== Tandem affinity purification of C-terminally truncated INTS13 from human HEK293 Flp-In cells under normal growth ==

INTS13 belongs to a module of the Integrator complex together with INTS10 and INTS14. Integrator regulates transcription by RNA polymerase II and processes small nuclear RNAs. This module has been proposed to link Integrator to gene-specific transcription factors. A tagged INTS13 lacking its C-terminal region was purified in two steps (StrepII, then calmodulin-binding peptide) from cells grown normally and compared with a tagged-GFP purification.

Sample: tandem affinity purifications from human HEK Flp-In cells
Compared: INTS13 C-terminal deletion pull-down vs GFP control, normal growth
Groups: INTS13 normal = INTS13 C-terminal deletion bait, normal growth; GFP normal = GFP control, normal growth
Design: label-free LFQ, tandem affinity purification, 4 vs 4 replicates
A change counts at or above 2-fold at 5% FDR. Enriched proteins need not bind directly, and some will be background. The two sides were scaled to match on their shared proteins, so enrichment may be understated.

Of 845 proteins compared, 50 were enriched.

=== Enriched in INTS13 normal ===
INTS14 (Integrator complex subunit 14): 180000x, 4/4 agree; INTS13 (Integrator complex subunit 13): 120000x, 4/4 agree; ZMYND8 (MYND-type zinc finger-containing chromatin reader ZMYND8): 500x, 4/4 agree; WDR5 (WD repeat-containing protein 5): 83x, 4/4 agree; TSPYL2 (Testis-specific Y-encoded-like protein 2): 67x, 4/4 agree; DYNLL1 (Dynein light chain 1, cytoplasmic): 36x, 4/4 agree; RERE (Arginine-glutamic acid dipeptide repeats protein): 32x, 4/4 agree; CUL7 (Cullin-7): 28x, 4/4 agree; GATAD2A (Transcriptional repressor p66-alpha): 14x, 4/4 agree; HDAC1 (Histone deacetylase 1): 13x, 4/4 agree; CSNK2B (Casein kinase II subunit beta): 11x, 4/4 agree; TPR (Nucleoprotein TPR): 8.3x, 4/4 agree; RUVBL1 (RuvB-like 1): 8.2x, 4/4 agree; CHD4 (Chromodomain-helicase-DNA-binding protein 4): 7.7x, 4/4 agree; HSPA1A/HSPA1B (Heat shock 70 kDa protein 1A): 5.1x, 4/4 agree; BAG2 (BAG family molecular chaperone regulator 2): 4.6x, 4/4 agree; CCDC8 (Coiled-coil domain-containing protein 8): 4.2x, 4/4 agree; HSPA9 (Stress-70 protein, mitochondrial): 4x, 4/4 agree; RPLP2 (Large ribosomal subunit protein P2): 3.2x, 4/4 agree; PTCD3 (Small ribosomal subunit protein mS39): 3x, 4/4 agree; HSPA5 (Endoplasmic reticulum chaperone BiP): 2.7x, 4/4 agree.

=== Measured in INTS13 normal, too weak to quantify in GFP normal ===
INTS15 (Integrator complex subunit 15): 4/4 replicates; ZNF608 (Zinc finger protein 608): 4/4 replicates; ZNF687 (Zinc finger protein 687): 4/4 replicates; ZNF592 (Zinc finger protein 592): 4/4 replicates; ICE2 (Little elongation complex subunit 2): 4/4 replicates; ZEB1 (Zinc finger E-box-binding homeobox 1): 4/4 replicates; DYNLL2 (Dynein light chain 2, cytoplasmic): 4/4 replicates; TSPYL1 (Testis-specific Y-encoded-like protein 1): 4/4 replicates; INO80E (INO80 complex subunit E): 4/4 replicates; DDX47 (Probable ATP-dependent RNA helicase DDX47): 4/4 replicates; RPS27L (Ribosomal protein eS27-like): 4/4 replicates; ICE1 (Little elongation complex subunit 1): 4/4 replicates; MTA1 (Metastasis-associated protein MTA1): 4/4 replicates; EIF5 (Eukaryotic translation initiation factor 5): 4/4 replicates; ZEB2 (Zinc finger E-box-binding homeobox 2): 4/4 replicates; HSPBP1 (Hsp70-binding protein 1): 4/4 replicates.
CTR9 (RNA polymerase-associated protein CTR9 homolog): 4/4 replicates; MCRIP1 (Mapk-regulated corepressor-interacting protein 1): 4/4 replicates; TNIK (TRAF2 and NCK-interacting protein kinase): 4/4 replicates; CPVL (Probable serine carboxypeptidase CPVL): 4/4 replicates; DDA1 (DET1- and DDB1-associated protein 1): 4/4 replicates; BCAP31 (B-cell receptor-associated protein 31): 4/4 replicates; USP11 (Ubiquitin carboxyl-terminal hydrolase 11): 4/4 replicates; ANP32A (Acidic leucine-rich nuclear phosphoprotein 32 family member A): 4/4 replicates; CNOT1 (CCR4-NOT transcription complex subunit 1): 4/4 replicates; INO80 (Chromatin-remodeling ATPase INO80): 4/4 replicates; GAPVD1 (GTPase-activating protein and VPS9 domain-containing protein 1): 4/4 replicates; C1orf174 (UPF0688 protein C1orf174): 4/4 replicates; EIF2AK1 (Eukaryotic translation initiation factor 2-alpha kinase 1): 4/4 replicates.

INTS14 co-purified as strongly as the bait itself. The enriched proteins also include the chromatin reader ZMYND8, several zinc-finger proteins (ZNF608, ZNF687, ZNF592) and the transcription factor ZEB1. NuRD components (GATAD2A, HDAC1, CHD4), the little elongation complex subunits ICE1 and ICE2, and WDR5 were also enriched; chaperones such as HSPA1A, HSPA9 and HSPA5 are common background in affinity purifications.